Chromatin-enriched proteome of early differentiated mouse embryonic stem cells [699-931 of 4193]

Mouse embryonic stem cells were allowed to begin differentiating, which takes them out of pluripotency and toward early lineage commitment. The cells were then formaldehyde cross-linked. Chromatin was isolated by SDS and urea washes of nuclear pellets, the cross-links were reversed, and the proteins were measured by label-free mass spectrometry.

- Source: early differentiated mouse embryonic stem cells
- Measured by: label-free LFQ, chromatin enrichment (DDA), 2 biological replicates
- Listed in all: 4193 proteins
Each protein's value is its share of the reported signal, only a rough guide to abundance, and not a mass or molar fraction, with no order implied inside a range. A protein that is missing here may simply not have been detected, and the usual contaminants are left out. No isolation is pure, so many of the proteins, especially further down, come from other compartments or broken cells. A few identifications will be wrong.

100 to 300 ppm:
Aars1 (Alanine--tRNA ligase, cytoplasmic) [Q8BGQ7]; Aatf (Protein AATF) [Q9JKX4]; Adprh (ADP-ribosylhydrolase ARH1) [P54923]; Afdn (Afadin) [Q9QZQ1]; Ahdc1 (Transcription factor Gibbin) [Q6PAL7]; Anapc1 (Anaphase-promoting complex subunit 1) [P53995]; Ap2a1 (AP-2 complex subunit alpha-1) [P17426]; Ap2m1 (AP-2 complex subunit mu) [P84091]; Apoe (Apolipoprotein E) [P08226]; Arglu1 (Arginine and glutamate-rich protein 1) [Q3UL36]; Arid1b (AT-rich interactive domain-containing protein 1B) [E9Q4N7]; Arid2 (AT-rich interactive domain-containing protein 2) [E9Q7E2]; Ash2l (Set1/Ash2 histone methyltransferase complex subunit ASH2) [E9PU93]; Atad2 (ATPase family AAA domain-containing protein 2) [Q8CDM1]; Banf1 (Barrier-to-autointegration factor) [O54962]; Bcas2 (Pre-mRNA-splicing factor SPF27) [Q9D287]; Brd3 (Bromodomain-containing protein 3) [Q8K2F0]; Brix1 (Ribosome biogenesis protein BRX1 homolog) [Q9DCA5]; Btaf1 (B-TFIID TATA-box binding protein associated factor 1) [E9QAE3]; Cbx1 (Chromobox protein homolog 1) [P83917]; Cdc23 (Cell division cycle protein 23 homolog) [Q8BGZ4]; Cdkn2aip (CDKN2A-interacting protein) [Q8BI72]; Cenpf (Centromere protein F) [E9Q3P4].
Chd1 (Chromodomain-helicase-DNA-binding protein 1) [P40201]; Clic1 (Chloride intracellular channel protein 1) [Q9Z1Q5]; Coil (Coilin) [Q5SU73]; Copb1 (Coatomer subunit beta) [Q9JIF7]; Cpsf7 (Cleavage and polyadenylation specificity factor subunit 7) [Q8BTV2]; Cstf1 (Cleavage stimulation factor subunit 1) [Q99LC2]; Ctnnd1 (Catenin delta-1) [P30999]; Cul2 (Cullin-2) [Q9D4H8]; Cwc15 (Spliceosome-associated protein CWC15 homolog) [Q9JHS9]; Cwc22 (Pre-mRNA-splicing factor CWC22 homolog) [Q8C5N3]; Dars1 (Aspartate--tRNA ligase, cytoplasmic) [Q922B2]; Ddx51 (ATP-dependent RNA helicase DDX51) [Q6P9R1]; Ddx52 (Probable ATP-dependent RNA helicase DDX52) [Q8K301]; Dhx37 (DEAH (Asp-Glu-Ala-His) box polypeptide 37) [Q6NZL1]; Dimt1 (Dimethyladenosine transferase) [Q9D0D4]; Dnaja1 (DnaJ homolog subfamily A member 1) [P63037]; Dnajc9 (DnaJ homolog subfamily C member 9) [Q91WN1]; Dppa4 (Developmental pluripotency-associated protein 4) [Q8CCG4]; Dst [H7BX73]; Dstn (Destrin) [Q9R0P5]; Dynll1 (Dynein light chain 1, cytoplasmic) [P63168]; E9PV77; E9PZ33.
E9Q738; Ecpas (Proteasome adapter and scaffold protein ECM29) [Q6PDI5]; Ehmt2 (Histone-lysine N-methyltransferase EHMT2) [Q9Z148]; Eif2s1 (Eukaryotic translation initiation factor 2 subunit 1) [Q6ZWX6]; Eif4h (Eukaryotic translation initiation factor 4H) [Q9WUK2]; Emg1 (Ribosomal RNA small subunit methyltransferase NEP1) [O35130]; Ep400 (E1A-binding protein p400) [Q8CHI8]; Eprs1 (Bifunctional glutamate/proline--tRNA ligase) [Q8CGC7]; Eps15l1 (Epidermal growth factor receptor substrate 15-like 1) [Q60902]; Esf1 (ESF1 homolog) [Q3V1V3]; Esrrb (Steroid hormone receptor ERR2) [Q61539]; Ezh2 (Histone-lysine N-methyltransferase EZH2) [Q61188]; Fabp5 (Fatty acid-binding protein 5) [Q05816]; Fam169a (Soluble lamin-associated protein of 75 kDa) [Q5XG69]; Fam50a (Protein FAM50A) [Q9WV03]; Fbln2 (Fibulin-2) [P37889]; Fip1l1 (Pre-mRNA 3'-end-processing factor FIP1) [Q9D824]; Fkbp5 (Peptidyl-prolyl cis-trans isomerase FKBP5) [Q64378]; Frg1 (Protein FRG1) [P97376]; Fxr1 (RNA-binding protein FXR1) [Q61584]; Gpx4 (Phospholipid hydroperoxide glutathione peroxidase GPX4) [O70325]; Gtf2f1 (General transcription factor IIF subunit 1) [Q3THK3]; Gtf3c3 (General transcription factor IIIC, polypeptide 3) [Q3TMP1].
Gtf3c4 (General transcription factor 3C polypeptide 4) [Q8BMQ2]; H2bu2/H2bc26/H2bc21 (H2B.U histone 2) [Q9D2U9]; Hdlbp (Vigilin) [Q8VDJ3]; Hint1 (Adenosine 5'-monophosphoramidase HINT1) [P70349]; Hnrnph3 (Heterogeneous nuclear ribonucleoprotein H3) [D3YWT1]; Hspb1 (Heat shock protein beta-1) [P14602]; Hsph1 (Heat shock protein 105 kDa) [Q61699]; Ints3 (Integrator complex subunit 3) [Q7TPD0]; Ints4 (Integrator complex subunit 4) [Q8CIM8]; Ints7 (Integrator complex subunit 7) [Q7TQK1]; Iqgap1 (Ras GTPase-activating-like protein IQGAP1) [Q9JKF1]; Jmjd1c (Probable JmjC domain-containing histone demethylation protein 2C) [Q69ZK6]; Kank2 (KN motif and ankyrin repeat domain-containing protein 2) [Q8BX02]; Kdm3a (Lysine-specific demethylase 3A) [Q6PCM1]; Kif20b (Kinesin-like protein KIF20B) [Q80WE4]; Kif22 (Kinesin-like protein KIF22) [Q3V300]; Kif2a (Kinesin-like protein KIF2A) [P28740]; Kif2c (Kinesin-like protein KIF2C) [Q922S8]; Kif5b (Kinesin-1 heavy chain) [Q61768]; L1td1 (LINE-1 type transposase domain-containing protein 1) [Q587J6]; Larp7 (La-related protein 7) [Q05CL8]; Lars1 (Leucine--tRNA ligase, cytoplasmic) [Q8BMJ2]; Lasp1 (LIM and SH3 domain protein 1) [Q61792].
Ldha (L-lactate dehydrogenase A chain) [P06151]; Lrrc59 (Leucine-rich repeat-containing protein 59) [Q922Q8]; LRWD1 (Leucine-rich repeat and WD repeat-containing protein 1) [Q8BUI3]; Magoh/Magohb (Protein mago nashi homolog) [P61327]; Mak16 (Protein MAK16 homolog) [Q8BGS0]; Map1b (Microtubule-associated protein 1B) [P14873]; Mapk1 (Mitogen-activated protein kinase 1) [P63085]; Mbd3 (Methyl-CpG-binding domain protein 3) [Q9Z2D8]; Mcm3ap (Germinal-center associated nuclear protein) [Q9WUU9]; Mettl16 (RNA N(6)-adenosine-methyltransferase METTL16) [Q9CQG2]; Mif (Macrophage migration inhibitory factor) [P34884]; Mnat1 (CDK-activating kinase assembly factor MAT1) [P51949]; Morc2a (ATPase MORC2A) [Q69ZX6]; Morf4l1 (Mortality factor 4-like protein 1) [P60762]; Mphosph8 (M-phase phosphoprotein 8) [Q3TYA6]; Mprip (Myosin phosphatase Rho-interacting protein) [Q5SWZ5]; Mrto4 (mRNA turnover protein 4 homolog) [Q9D0I8]; Nacc1 (Nucleus accumbens-associated protein 1) [Q7TSZ8]; Ncaph (Condensin complex subunit 2) [Q8C156]; Ncbp3 (Nuclear cap-binding protein subunit 3) [Q8BZR9]; Ncor1 (Nuclear receptor corepressor 1) [Q60974]; Ncor2 (Nuclear receptor corepressor 2) [Q9WU42]; Nedd4 (E3 ubiquitin-protein ligase NEDD4) [P46935].
Nfatc2ip (NFATC2-interacting protein) [O09130]; Noc4l (Nucleolar complex protein 4 homolog) [Q8BHY2]; Nol8 (Nucleolar protein 8) [Q3UHX0]; Nop53 (Ribosome biogenesis protein NOP53) [Q8BK35]; Nucks1 (Nuclear ubiquitous casein and cyclin-dependent kinase substrate 1) [Q80XU3]; Nudc (Nuclear migration protein nudC) [O35685]; Nudt21 (Cleavage and polyadenylation specificity factor subunit 5) [Q9CQF3]; Nup210 (Nuclear pore membrane glycoprotein 210) [Q9QY81]; Nup62 (Nuclear pore glycoprotein p62) [Q63850]; P4hb (Protein disulfide-isomerase) [P09103]; Pa2g4 (Proliferation-associated protein 2G4) [P50580]; Paf1 (RNA polymerase II-associated factor 1 homolog) [Q8K2T8]; Pafah1b1 (Platelet-activating factor acetylhydrolase IB subunit beta) [P63005]; Pak1ip1 (p21-activated protein kinase-interacting protein 1) [Q9DCE5]; Park7 (Parkinson disease protein 7 homolog) [Q99LX0]; Parn (Poly(A)-specific ribonuclease PARN) [Q8VDG3]; Pcm1 (Pericentriolar material 1 protein) [Q9R0L6]; Pcnp (PEST proteolytic signal-containing nuclear protein) [Q6P8I4]; Pgam1 (Phosphoglycerate mutase 1) [Q9DBJ1]; Phf6 (PHD finger protein 6) [Q9D4J7]; Pou5f1 (POU domain, class 5, transcription factor 1) [P20263]; Ppp1r12a (Protein phosphatase 1 regulatory subunit 12A) [Q9DBR7]; Ppp1r8 (Nuclear inhibitor of protein phosphatase 1) [Q8R3G1].
Ppp4r3a (Serine/threonine-protein phosphatase 4 regulatory subunit 3A) [Q6P2K6]; Prdx6 (Peroxiredoxin-6) [O08709]; Prkdc (DNA-dependent protein kinase catalytic subunit) [P97313]; Prp4k (Serine/threonine-protein kinase PRP4 homolog) [Q61136]; Psmc1 (26S proteasome regulatory subunit 4) [P62192]; Psmc2 (26S proteasome regulatory subunit 7) [P46471]; Psmc3 (26S proteasome regulatory subunit 6A) [O88685]; Psmd1 (26S proteasome non-ATPase regulatory subunit 1) [Q3TXS7]; Psmd3 (26S proteasome non-ATPase regulatory subunit 3) [P14685]; Ptges3 (Prostaglandin E synthase 3) [Q9R0Q7]; Rae1 (mRNA export factor) [Q8C570]; Ranbp3 (Ran-binding protein 3) [Q9CT10]; Rbbp6 (E3 ubiquitin-protein ligase RBBP6) [P97868]; Rbm22 (Pre-mRNA-splicing factor RBM22) [Q8BHS3]; Rbm3 (RNA-binding protein 3) [O89086]; Rbm5 (RNA-binding protein 5) [Q91YE7]; Rbm6 (RNA binding motif protein 6) [Q3ULB0]; Rcl1 (RNA 3'-terminal phosphate cyclase-like protein) [Q9JJT0]; Resf1 (Retroelement silencing factor 1) [Q5DTW7]; Rexo4 (RNA exonuclease 4) [Q6PAQ4]; Rfc4 (Replication factor C subunit 4) [Q99J62]; Rfc5 (Replication factor C subunit 5) [Q9D0F6]; Rnf2 (E3 ubiquitin-protein ligase RING2) [Q9CQJ4].
Rnf20 (E3 ubiquitin-protein ligase BRE1A) [Q5DTM8]; Rnmt (mRNA cap guanine-N(7) methyltransferase) [Q9D0L8]; Rpf2 (Ribosome production factor 2 homolog) [Q9JJ80]; Rpl10a (Large ribosomal subunit protein uL1) [P53026]; Rpl11 (Large ribosomal subunit protein uL5) [Q9CXW4]; Rpl13 (Large ribosomal subunit protein eL13) [P47963]; Rpl14 (Large ribosomal subunit protein eL14) [Q9CR57]; Rpl18a (Large ribosomal subunit protein eL20) [P62717]; Rpl24 (Large ribosomal subunit protein eL24) [Q8BP67]; Rpl7 (Large ribosomal subunit protein uL30) [P14148]; Rprd1b (Regulation of nuclear pre-mRNA domain-containing protein 1B) [Q9CSU0]; Rprd2 (Regulation of nuclear pre-mRNA domain-containing protein 2) [Q6NXI6]; Rps13 (Small ribosomal subunit protein uS15) [P62301]; Rps14 (Small ribosomal subunit protein uS11) [P62264]; Rps16 (Small ribosomal subunit protein uS9) [P14131]; Rps2 (Small ribosomal subunit protein uS5) [P25444]; Rps4x (Small ribosomal subunit protein eS4) [P62702]; Rps5 (Small ribosomal subunit protein uS7) [P97461]; Rpsa (Small ribosomal subunit protein uS2) [P14206]; Rsrc2 (Arginine/serine-rich coiled-coil protein 2) [A2RTL5]; Scaf8 (SR-related and CTD-associated factor 8) [Q6DID3]; Sdad1 (Protein SDA1 homolog) [Q80UZ2]; Sec31a (Protein transport protein Sec31A) [Q3UPL0].
Selenoh (Selenoprotein H) [Q3UQA7]; Septin7 (Septin-7) [O55131]; Septin9 (Septin-9) [Q80UG5]; Sgo1 (Shugoshin 1) [Q9CXH7]; Smarcb1 (SWI/SNF-related matrix-associated actin-dependent regulator of chromatin subfamily B member 1) [Q9Z0H3]; Smarcd2 (SWI/SNF-related matrix-associated actin-dependent regulator of chromatin subfamily D member 2) [Q99JR8]; Smc5 (Structural maintenance of chromosomes protein 5) [Q8CG46]; Smndc1 (Survival of motor neuron-related-splicing factor 30) [Q8BGT7]; Smpd4 (Sphingomyelin phosphodiesterase 4) [Q6ZPR5]; Snrpb/Snrpn (Small nuclear ribonucleoprotein-associated protein B) [P27048]; Snrpd3 (Small nuclear ribonucleoprotein Sm D3) [P62320]; Srsf11 (Serine and arginine-rich splicing factor 11) [Q3UIX4]; Srsf9 (Serine/arginine-rich splicing factor 9) [Q9D0B0]; St13 (Hsc70-interacting protein) [Q99L47]; Stag1 (Cohesin subunit SA-1) [Q9D3E6]; Sugt1 (Protein SGT1 homolog) [Q9CX34]; Syncrip (Heterogeneous nuclear ribonucleoprotein Q) [Q7TMK9]; Tagln2 (Transgelin-2) [Q9WVA4]; Thoc1 (THO complex subunit 1) [Q8R3N6]; Thoc2 (THO complex subunit 2) [B1AZI6]; Thumpd1 (THUMP domain-containing protein 1) [Q99J36]; Tmem209 (Transmembrane protein 209) [Q8BRG8]; Tpm1 (Tropomyosin 1, alpha) [E9Q450].
Tpm4 (Tropomyosin alpha-4 chain) [Q6IRU2]; Tsr1 (Pre-rRNA-processing protein TSR1 homolog) [Q5SWD9]; Txn (Thioredoxin) [P10639]; Uaca (Uveal autoantigen with coiled-coil domains and ankyrin repeats) [Q8CGB3]; Ube2i (SUMO-conjugating enzyme UBC9) [P63280]; Ube2l3 (Ubiquitin-conjugating enzyme E2 L3) [P68037]; Ube4b (Ubiquitin conjugation factor E4 B) [Q9ES00]; Ubxn1 (UBX domain-containing protein 1) [Q922Y1]; Upf1 (Regulator of nonsense transcripts 1) [Q9EPU0]; Upp1 (Uridine phosphorylase 1) [P52624]; Urb2 (URB2 ribosome biogenesis 2 homolog (S. cerevisiae)) [E9Q7L1]; Usp28 (Ubiquitin carboxyl-terminal hydrolase 28) [Q5I043]; Usp9x (Ubiquitin carboxyl-terminal hydrolase 9X) [P70398]; Utf1 (Undifferentiated embryonic cell transcription factor 1) [Q6J1H4]; Utp6 (U3 small nucleolar RNA-associated protein 6 homolog) [Q8VCY6]; Virma (Protein virilizer homolog) [A2AIV2]; Vrk1 (Serine/threonine-protein kinase VRK1) [Q80X41]; Wiz (Widely-interspaced zinc finger motifs) [F6ZBR8]; Wtap (Pre-mRNA-splicing regulator WTAP) [Q9ER69]; Xpo7 (Exportin-7) [Q9EPK7]; Ywhab (14-3-3 protein beta/alpha) [Q9CQV8]; Ywhag (14-3-3 protein gamma) [P61982]; Zc3h4 (Zinc finger CCCH domain-containing protein 4) [E9Q8K8].
Zfp1005 (Zinc finger protein 1005) [A2AU83]; Znf207 (BUB3-interacting and GLEBS motif-containing protein ZNF207) [Q9JMD0]; Znf462 (Zinc finger protein 462) [B1AWL2].